# Sus scrofa FAM120A (Family with sequence similarity 120A)

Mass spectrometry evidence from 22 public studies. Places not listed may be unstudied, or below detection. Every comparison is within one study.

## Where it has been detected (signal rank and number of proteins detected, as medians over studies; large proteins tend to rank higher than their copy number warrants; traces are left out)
pituitary gland: rank 700 of 6400 (1 study)
granulosa cells: rank 600 of 3700 (2 studies, 250 to 960)
anterior pituitary cells: rank 950 of 6400 (1 study)
duodenum: rank 770 of 3500 (1 study)
ileum: rank 750 of 3300 (1 study)
cecum: rank 790 of 3500 (1 study)
proximal colon: rank 880 of 3500 (1 study)
endometrium: rank 1100 of 5100 (1 study)
pancreatic ductal organoids: rank 1600 of 8300 (1 study)
pancreas: rank 1500 of 6500 (2 studies, 920 to 2000)
jejunum: rank 1100 of 3500 (1 study)
left ventricle: rank 1400 of 5000 (1 study)
lung lower lobe: rank 1200 of 3200 (1 study)
right ventricle: rank 1500 of 5000 (1 study)
artery: rank 990 of 2100 (1 study)
caudate nucleus: rank 1600 of 5100 (1 study)
kidney: rank 1300 of 3300 (1 study)
lung upper lobe: rank 1200 of 2900 (1 study)
left atrium: rank 1600 of 5200 (1 study)
lung: rank 1600 of 4600 (1 study)
liver: rank 1400 of 3700 (2 studies, 1200 to 1600)
right atrium: rank 1700 of 5200 (1 study)
stomach pylorus: rank 1300 of 3000 (1 study)
lung: rank 1900 of 6100 (1 study)
stomach fundus: rank 1300 of 2400 (1 study)
breast: rank 1300 of 2200 (1 study)
distal colon: rank 1600 of 3200 (1 study)
airway leukocytes: rank 1400 of 2400 (1 study)
cerebral cortex: rank 2000 of 4600 (1 study)
peripheral blood mononuclear cells: rank 1900 of 2800 (1 study)
heart left ventricle: rank 2400 of 3500 (1 study)
longissimus dorsi muscle: rank 3200 of 5100 (1 study)

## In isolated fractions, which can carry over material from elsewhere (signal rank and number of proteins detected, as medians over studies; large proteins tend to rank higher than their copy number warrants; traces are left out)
artery, decellularized extracellular matrix: rank 410 of 2400 (1 study)